LOC100274592 (Isocitrate dehydrogenase) in Zea mays

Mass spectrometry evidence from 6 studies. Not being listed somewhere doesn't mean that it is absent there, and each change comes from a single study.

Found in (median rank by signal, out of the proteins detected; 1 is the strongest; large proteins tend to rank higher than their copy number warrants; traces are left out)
- root [rank 140 of 1600 (2 studies, 140 to 150)]
- root (Zea mays with Herbaspirillum seropedicae) [rank 350 of 1000 (1 study)]
- leaf [rank 820 of 1700 (1 study)]

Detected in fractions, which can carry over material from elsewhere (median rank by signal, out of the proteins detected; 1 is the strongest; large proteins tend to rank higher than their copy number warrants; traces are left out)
- root apoplast, apoplastic fluid [rank 260 of 1200 (1 study)]

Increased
- PEG osmotic stress vs control in tolerant line [leaves of popcorn maize seedlings of the osmotic-tolerant inbred line 1824-2]: 1.8x (n=3)
- PEG osmotic stress vs control in sensitive line [leaves of popcorn maize seedlings of the osmotic-sensitive inbred line 1877-3]: 3.2x (n=3)